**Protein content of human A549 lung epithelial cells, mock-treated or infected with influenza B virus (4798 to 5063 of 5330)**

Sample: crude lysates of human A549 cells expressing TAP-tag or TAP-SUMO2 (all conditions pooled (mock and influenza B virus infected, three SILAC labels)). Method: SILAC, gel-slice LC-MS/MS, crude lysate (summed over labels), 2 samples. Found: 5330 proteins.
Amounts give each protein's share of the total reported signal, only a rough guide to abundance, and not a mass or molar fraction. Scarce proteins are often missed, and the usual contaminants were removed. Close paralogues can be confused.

rank	symbol	protein	share (ppm)	seen_in
4798	DIP2A	Disco-interacting protein 2 homolog A	1.1	1/2
4799	DUS2	tRNA-dihydrouridine(20) synthase [NAD(P)+]-like	1.1	2/2
4800	NDC80	Kinetochore protein NDC80 homolog	1.1	1/2
4801	C2orf76	UPF0538 protein C2orf76	1.1	2/2
4802	SLC38A1	Sodium-coupled neutral amino acid symporter 1	1.1	1/2
4803	DHRSX	Polyprenol dehydrogenase	1.1	2/2
4804	MTM1	Myotubularin	1.1	2/2
4805	WDR91	WD repeat-containing protein 91	1.1	2/2
4806	BOD1	Biorientation of chromosomes in cell division protein 1	1.1	2/2
4807	BMAL1	Basic helix-loop-helix ARNT-like protein 1	1.1	1/2
4808	UHRF2	E3 ubiquitin-protein ligase UHRF2	1.1	1/2
4809	MORC3	MORC family CW-type zinc finger protein 3	1.1	1/2
4810	PTPRK	Receptor-type tyrosine-protein phosphatase kappa	1.1	1/2
4811	RIT1	GTP-binding protein Rit1	1.1	2/2
4812	TRAPPC6A	Trafficking protein particle complex subunit 6A	1.1	2/2
4813	EEF2K	Eukaryotic elongation factor 2 kinase	1.1	2/2
4814	ACOX3	Peroxisomal acyl-coenzyme A oxidase 3	1.1	1/2
4815	NAT9	Alpha/beta-tubulin-N-acetyltransferase 9	1.1	2/2
4816	EIF4ENIF1	Eukaryotic translation initiation factor 4E transporter	1.1	1/2
4817	AGAP3	Arf-GAP with GTPase, ANK repeat and PH domain-containing protein 3	1.1	2/2
4818	FOXP1	Forkhead box protein P1	1.1	1/2
4819	GTF2H2C/GTF2H2	General transcription factor IIH subunit 2-like protein	1.1	2/2
4820	TXNL4B	Thioredoxin-like protein 4B	1.1	1/2
4821	CCZ1/CCZ1B	Vacuolar fusion protein CCZ1 homolog	1.1	1/2
4822	COG2	Conserved oligomeric Golgi complex subunit 2	1.1	1/2
4823	HMGA2	High mobility group protein HMGI-C	1.1	2/2
4824	MCRIP2	MAPK regulated corepressor interacting protein 2	1.1	2/2
4825	HPS6	BLOC-2 complex member HPS6	1.1	2/2
4826	ZBTB7A	Zinc finger and BTB domain-containing protein 7A	1.1	2/2
4827	SNUPN	Snurportin-1	1.1	1/2
4828	CKMT1A	Creatine kinase U-type, mitochondrial	1.1	2/2
4829	PPP1R13L	RelA-associated inhibitor	1.1	2/2
4830	CDC40	Pre-mRNA-processing factor 17	1.1	1/2
4831	SLC39A14	Metal cation symporter ZIP14	1.1	1/2
4832	STXBP2	Syntaxin-binding protein 2	1.1	2/2
4833	MOCOS	Molybdenum cofactor sulfurase	1.1	2/2
4834	ETV6	Transcription factor ETV6	1.1	1/2
4835	SORT1	Sortilin	1.1	1/2
4836	RPS6KA5	Ribosomal protein S6 kinase alpha-5	1.1	1/2
4837	RBM15B	Putative RNA-binding protein 15B	1.1	1/2
4838	ISCA2	Iron-sulfur cluster assembly 2 homolog, mitochondrial	1.1	2/2
4839	C1orf122	Uncharacterized protein C1orf122	1.1	2/2
4840	FAS	Tumor necrosis factor receptor superfamily member 6	1.1	2/2
4841	MFN2	Mitofusin-2	1.1	1/2
4842	SYNGR1	Synaptogyrin-1	1.1	1/2
4843	TANC1	Protein TANC1	1.1	2/2
4844	CNOT2	CCR4-NOT transcription complex subunit 2	1.1	1/2
4845	EZH1/EZH2	Histone-lysine N-methyltransferase EZH1	1	1/2
4846	SEMA3C	Semaphorin-3C	1	2/2
4847	PRKRIP1	PRKR-interacting protein 1	1	2/2
4848	ANKS3	Ankyrin repeat and SAM domain-containing protein 3	1	2/2
4849	CENPE	Centromere-associated protein E	1	1/2
4850	CHMP4C	Charged multivesicular body protein 4c	1	1/2
4851	GET1	Guided entry of tail-anchored proteins factor 1	1	2/2
4852	LENG8	Leukocyte receptor cluster member 8	1	1/2
4853	MED22	Mediator of RNA polymerase II transcription subunit 22	1	2/2
4854	INO80C	INO80 complex subunit C	1	2/2
4855	NME6	Nucleoside diphosphate kinase 6	1	1/2
4856	ARK2N	Protein ARK2N	1	1/2
4857	NSMCE2	E3 SUMO-protein ligase NSE2	1	1/2
4858	AFF4	AF4/FMR2 family member 4	1	2/2
4859	OPLAH	5-oxoprolinase	1	1/2
4860	DHPS	Deoxyhypusine synthase	1	1/2
4861	NDUFAF7	Protein arginine methyltransferase NDUFAF7, mitochondrial	1	1/2
4862	MEF2D	Myocyte-specific enhancer factor 2D	1	2/2
4863	UBXN7	UBX domain-containing protein 7	1	2/2
4864	FCSK	L-fucose kinase	1	2/2
4865	NSD3	Histone-lysine N-methyltransferase NSD3	1	2/2
4866	SYF2	Pre-mRNA-splicing factor SYF2	1	1/2
4867	CCDC127	Coiled-coil domain-containing protein 127	1	1/2
4868	PAXIP1	PAX-interacting protein 1	1	1/2
4869	GLI2	Zinc finger protein GLI2	1	2/2
4870	MAGI3	Membrane-associated guanylate kinase, WW and PDZ domain-containing protein 3	1	2/2
4871	NBEAL1	Neurobeachin-like protein 1	1	1/2
4872	RNF123	E3 ubiquitin-protein ligase RNF123	1	1/2
4873	RALGAPA1	Ral GTPase-activating protein subunit alpha-1	1	2/2
4874	NSL1	Kinetochore-associated protein NSL1 homolog	0.99	1/2
4875	INTS4	Integrator complex subunit 4	0.99	1/2
4876	TMEM132A	Transmembrane protein 132A	0.99	2/2
4877	PCCA	Propionyl-CoA carboxylase alpha chain, mitochondrial	0.99	1/2
4878	MRFAP1	MORF4 family-associated protein 1	0.98	1/2
4879	ACAP2	Arf-GAP with coiled-coil, ANK repeat and PH domain-containing protein 2	0.98	2/2
4880	MMUT	Methylmalonyl-CoA mutase, mitochondrial	0.98	1/2
4881	CRYZL1	Quinone oxidoreductase-like protein 1	0.98	1/2
4882	TET3	Methylcytosine dioxygenase TET3	0.98	1/2
4883	METTL15	12S rRNA N(4)-cytidine methyltransferase METTL15	0.97	1/2
4884	MCEE	Methylmalonyl-CoA epimerase, mitochondrial	0.97	2/2
4885	ZMYM2	Zinc finger MYM-type protein 2	0.97	2/2
4886	KLHL11	Kelch-like protein 11	0.96	2/2
4887	BLTP2	Bridge-like lipid transfer protein family member 2	0.96	2/2
4888	WRNIP1	ATPase WRNIP1	0.96	1/2
4889	ZNHIT3	Zinc finger HIT domain-containing protein 3	0.96	1/2
4890	SIN3B	Paired amphipathic helix protein Sin3b	0.96	2/2
4891	REXO4	RNA exonuclease 4	0.95	1/2
4892	LDLR	Low-density lipoprotein receptor	0.95	2/2
4893	LRCH1	Leucine-rich repeat and calponin homology domain-containing protein 1	0.95	1/2
4894	NEBL	Nebulette	0.95	1/2
4895	YAE1	Protein YAE1 homolog	0.95	1/2
4896	ANKRD27	Ankyrin repeat domain-containing protein 27	0.95	1/2
4897	PPHLN1	Periphilin-1	0.94	2/2
4898	NRF1	Nuclear respiratory factor 1	0.94	2/2
4899	SMURF2	E3 ubiquitin-protein ligase SMURF2	0.94	2/2
4900	DNAJB14	DnaJ homolog subfamily B member 14	0.94	2/2
4901	ZNF512B	Zinc finger protein 512B	0.94	2/2
4902	GALNT5	Polypeptide N-acetylgalactosaminyltransferase 5	0.94	2/2
4903	GRPEL2	GrpE protein homolog 2, mitochondrial	0.94	2/2
4904	CEP170B	Centrosomal protein of 170 kDa protein B	0.93	1/2
4905	MED31	Mediator of RNA polymerase II transcription subunit 31	0.93	2/2
4906	CHRAC1	Chromatin accessibility complex protein 1	0.93	1/2
4907	AHCYL2	Adenosylhomocysteinase 3	0.93	1/2
4908	TAB2	TGF-beta-activated kinase 1 and MAP3K7-binding protein 2	0.93	1/2
4909	VAMP3/VAMP2/VAMP1	Vesicle-associated membrane protein 3	0.92	1/2
4910	SLFN5	Schlafen family member 5	0.91	2/2
4911	MAFF	Transcription factor MafF	0.91	1/2
4912	PLGRKT	Plasminogen receptor (KT)	0.91	1/2
4913	TRMT1	tRNA (guanine(26)-N(2))-dimethyltransferase	0.91	1/2
4914	MARS2	Methionine--tRNA ligase, mitochondrial	0.91	2/2
4915	TAF10	Transcription initiation factor TFIID subunit 10	0.9	1/2
4916	KIAA0319L	Dyslexia-associated protein KIAA0319-like protein	0.9	2/2
4917	GRB10	Growth factor receptor-bound protein 10	0.9	1/2
4918	ORC2	Origin recognition complex subunit 2	0.9	1/2
4919	BRCA1	Breast cancer type 1 susceptibility protein	0.9	1/2
4920	YOD1	Ubiquitin thioesterase OTU1	0.89	2/2
4921	NKIRAS1	NF-kappa-B inhibitor-interacting Ras-like protein 1	0.89	1/2
4922	MCFD2	Multiple coagulation factor deficiency protein 2	0.89	1/2
4923	YAP1	Transcriptional coactivator YAP1	0.89	1/2
4924	UBTD2/UBTD1	Ubiquitin domain-containing protein 2	0.89	2/2
4925	RBSN	Rabenosyn-5	0.89	2/2
4926	PPP2R5A	Serine/threonine-protein phosphatase 2A 56 kDa regulatory subunit alpha isoform	0.89	1/2
4927	GLRX2	Glutaredoxin-2, mitochondrial	0.89	2/2
4928	SNX4	Sorting nexin-4	0.89	1/2
4929	NFKBIA	NF-kappa-B inhibitor alpha	0.89	1/2
4930	L3MBTL2	Lethal(3)malignant brain tumor-like protein 2	0.89	1/2
4931	ANXA8	Annexin A8	0.88	2/2
4932	RAB2B	Ras-related protein Rab-2B	0.88	1/2
4933	TYW1	S-adenosyl-L-methionine-dependent tRNA 4-demethylwyosine synthase TYW1	0.88	2/2
4934	TAF9B/TAF9	Transcription initiation factor TFIID subunit 9B	0.88	1/2
4935	ZNF668	Zinc finger protein 668	0.88	1/2
4936	PCYOX1L	Prenylcysteine oxidase 1-like	0.87	1/2
4937	DENND5B	DENN domain-containing protein 5B	0.87	1/2
4938	TOR3A	Torsin-3A	0.87	2/2
4939	BECN1	Beclin-1	0.87	1/2
4940	PSMC3IP	Homologous-pairing protein 2 homolog	0.87	2/2
4941	GFPT2	Glutamine--fructose-6-phosphate aminotransferase [isomerizing] 2	0.86	1/2
4942	RCCD1	RCC1 domain-containing protein 1	0.86	1/2
4943	FANCA	Fanconi anemia group A protein	0.86	2/2
4944	SCML2	Sex comb on midleg-like protein 2	0.86	2/2
4945	VPS41	Vacuolar protein sorting-associated protein 41 homolog	0.86	1/2
4946	ANKRD16	Ankyrin repeat domain-containing protein 16	0.86	1/2
4947	BCORL1	BCL-6 corepressor-like protein 1	0.86	2/2
4948	MBD2	Methyl-CpG-binding domain protein 2	0.85	1/2
4949	PRKAG2	5'-AMP-activated protein kinase subunit gamma-2	0.85	1/2
4950	CISD2	CDGSH iron-sulfur domain-containing protein 2	0.85	1/2
4951	PEAK1	Inactive tyrosine-protein kinase PEAK1	0.85	2/2
4952	ABHD17B	Alpha/beta hydrolase domain-containing protein 17B	0.84	1/2
4953	POLR2F	DNA-directed RNA polymerases I, II, and III subunit RPABC2	0.84	1/2
4954	RPUSD3	Mitochondrial mRNA pseudouridine synthase RPUSD3	0.84	2/2
4955	MOCS3	Adenylyltransferase and sulfurtransferase MOCS3	0.84	1/2
4956	YIPF6	Protein YIPF6	0.84	2/2
4957	BCAS3	BCAS3 microtubule associated cell migration factor	0.84	1/2
4958	RRN3	RNA polymerase I-specific transcription initiation factor RRN3	0.84	1/2
4959	MLPH	Melanophilin	0.84	1/2
4960	SLBP	Histone RNA hairpin-binding protein	0.83	1/2
4961	CTIF	CBP80/20-dependent translation initiation factor	0.83	1/2
4962	RFT1	Man(5)GlcNAc(2)-PP-dolichol translocation protein RFT1	0.83	2/2
4963	B3GALT6	Beta-1,3-galactosyltransferase 6	0.83	2/2
4964	BORCS6	BLOC-1-related complex subunit 6	0.82	2/2
4965	COPRS	Coordinator of PRMT5 and differentiation stimulator	0.82	1/2
4966	TOP3A	DNA topoisomerase 3-alpha	0.82	2/2
4967	C19orf47	Uncharacterized protein C19orf47	0.82	1/2
4968	AMZ2	Archaemetzincin-2	0.82	1/2
4969	KIF22	Kinesin-like protein KIF22	0.82	1/2
4970	OPTN	Optineurin	0.82	1/2
4971	PRKCD	Protein kinase C delta type	0.82	1/2
4972	EFNA5	Ephrin-A5	0.82	1/2
4973	MTCL2	Microtubule cross-linking factor 2	0.81	2/2
4974	TUT1	Speckle targeted PIP5K1A-regulated poly(A) polymerase	0.81	2/2
4975	TEFM	Transcription elongation factor, mitochondrial	0.81	1/2
4976	WDR76	WD repeat-containing protein 76	0.81	1/2
4977	DNAJC30	DnaJ homolog subfamily C member 30, mitochondrial	0.81	1/2
4978	TAB1	TGF-beta-activated kinase 1 and MAP3K7-binding protein 1	0.8	1/2
4979	POLR3E	DNA-directed RNA polymerase III subunit RPC5	0.8	1/2
4980	KIF20A	Kinesin-like protein KIF20A	0.8	2/2
4981	TMEM223	Transmembrane protein 223	0.8	2/2
4982	THEM4	Acyl-coenzyme A thioesterase THEM4	0.8	1/2
4983	DAXX	Death domain-associated protein 6	0.8	1/2
4984	OXSM	3-oxoacyl-[acyl-carrier-protein] synthase, mitochondrial	0.8	1/2
4985	MTMR9	Myotubularin-related protein 9	0.8	2/2
4986	NUDT14	Uridine diphosphate glucose pyrophosphatase NUDT14	0.79	2/2
4987	PRMT7	Protein arginine N-methyltransferase 7	0.79	1/2
4988	AKTIP	AKT-interacting protein	0.79	1/2
4989	ATP7A	Copper-transporting ATPase 1	0.79	1/2
4990	FREM2	FRAS1-related extracellular matrix protein 2	0.79	1/2
4991	STK11IP	Serine/threonine-protein kinase 11-interacting protein	0.79	1/2
4992	RIPK1	Receptor-interacting serine/threonine-protein kinase 1	0.78	1/2
4993	ZNG1E/ZNG1A	Zinc-regulated GTPase metalloprotein activator 1E	0.78	1/2
4994	GCDH	Glutaryl-CoA dehydrogenase, mitochondrial	0.78	1/2
4995	MSL2	E3 ubiquitin-protein ligase MSL2	0.78	2/2
4996	APAF1	Apoptotic protease-activating factor 1	0.77	1/2
4997	GCFC2	Intron Large complex component GCFC2	0.77	1/2
4998	MTARC1	Mitochondrial amidoxime-reducing component 1	0.77	1/2
4999	RSRC2	Arginine/serine-rich coiled-coil protein 2	0.76	1/2
5000	RSBN1L	Lysine-specific demethylase RSBN1L	0.76	1/2
5001	NOL7	U3 small nucleolar RNA-associated protein NOL7	0.76	1/2
5002	NAAA	N-acylethanolamine-hydrolyzing acid amidase	0.76	1/2
5003	ZNF346	Zinc finger protein 346	0.76	1/2
5004	RFTN1	Raftlin	0.76	2/2
5005	URGCP	Up-regulator of cell proliferation	0.76	1/2
5006	GJA1	Gap junction alpha-1 protein	0.76	1/2
5007	CEP55	Centrosomal protein of 55 kDa	0.75	2/2
5008	UBR3	E3 ubiquitin-protein ligase UBR3	0.75	1/2
5009	RILPL1	RILP-like protein 1	0.75	1/2
5010	TRPT1	tRNA 2'-phosphotransferase 1	0.75	1/2
5011	GABPA	GA-binding protein alpha chain	0.75	1/2
5012	GSE1	Genetic suppressor element 1	0.74	2/2
5013	GGA3	ADP-ribosylation factor-binding protein GGA3	0.74	1/2
5014	DROSHA	Ribonuclease 3	0.74	2/2
5015	ALPK2	Alpha-protein kinase 2	0.73	1/2
5016	NSD1	Histone-lysine N-methyltransferase, H3 lysine-36 specific	0.73	1/2
5017	TLE3	Transducin-like enhancer protein 3	0.73	2/2
5018	ANKMY2	Ankyrin repeat and MYND domain-containing protein 2	0.72	1/2
5019	DCDC2	Doublecortin domain-containing protein 2	0.72	1/2
5020	ABCB6	ATP-binding cassette sub-family B member 6	0.72	1/2
5021	POLR1F	DNA-directed RNA polymerase I subunit RPA43	0.72	1/2
5022	MECP2	Methyl-CpG-binding protein 2	0.71	1/2
5023	SMTN	Smoothelin	0.71	1/2
5024	FOXA2	Hepatocyte nuclear factor 3-beta	0.71	1/2
5025	DHCR24	Delta(24)-sterol reductase	0.7	1/2
5026	IREB2	Iron-responsive element-binding protein 2	0.7	1/2
5027	PXMP4	Peroxisomal membrane protein 4	0.7	1/2
5028	VPS72	Vacuolar protein sorting-associated protein 72 homolog	0.7	1/2
5029	STX16	Syntaxin-16	0.7	2/2
5030	HAUS7	HAUS augmin-like complex subunit 7	0.69	1/2
5031	FAM32A	Protein FAM32A	0.69	1/2
5032	STK26	Serine/threonine-protein kinase 26	0.69	1/2
5033	VANGL1	Vang-like protein 1	0.69	1/2
5034	DDI2	Protein DDI1 homolog 2	0.69	1/2
5035	LPIN2	Phosphatidate phosphatase LPIN2	0.68	1/2
5036	EPHB4	Ephrin type-B receptor 4	0.68	1/2
5037	MLLT1	Protein ENL	0.67	1/2
5038	VPS39	Vam6/Vps39-like protein	0.67	1/2
5039	HMGXB4	HMG domain-containing protein 4	0.67	1/2
5040	RERE	Arginine-glutamic acid dipeptide repeats protein	0.67	2/2
5041	KANSL1	KAT8 regulatory NSL complex subunit 1	0.67	1/2
5042	DIS3L	DIS3-like exonuclease 1	0.67	1/2
5043	SPINDOC	Spindlin interactor and repressor of chromatin-binding protein	0.66	1/2
5044	STX2	Syntaxin-2	0.66	1/2
5045	WDR83	WD repeat domain-containing protein 83	0.65	1/2
5046	IVD	Isovaleryl-CoA dehydrogenase, mitochondrial	0.65	1/2
5047	CENPO	Centromere protein O	0.65	1/2
5048	SLMAP	Sarcolemmal membrane-associated protein	0.65	1/2
5049	NRIP1	Nuclear receptor-interacting protein 1	0.64	1/2
5050	FBXO3	F-box only protein 3	0.64	1/2
5051	PCTP	Phosphatidylcholine transfer protein	0.64	1/2
5052	AVL9	Late secretory pathway protein AVL9 homolog	0.64	1/2
5053	AMD1	S-adenosylmethionine decarboxylase proenzyme	0.64	1/2
5054	TNRC6A/TNRC6C	Trinucleotide repeat-containing gene 6A protein	0.64	2/2
5055	ABL1	Tyrosine-protein kinase ABL1	0.63	1/2
5056	LCOR	Ligand-dependent corepressor	0.62	1/2
5057	BRD2	Bromodomain-containing protein 2	0.62	2/2
5058	CMTM6	CKLF-like MARVEL transmembrane domain-containing protein 6	0.62	1/2
5059	ARL4C	ADP-ribosylation factor-like protein 4C	0.62	1/2
5060	ZFYVE27	Protrudin	0.62	1/2
5061	TFB1M	Dimethyladenosine transferase 1, mitochondrial	0.61	1/2
5062	TYSND1	Peroxisomal leader peptide-processing protease	0.61	1/2
5063	SENP2	Sentrin-specific protease 2	0.61	1/2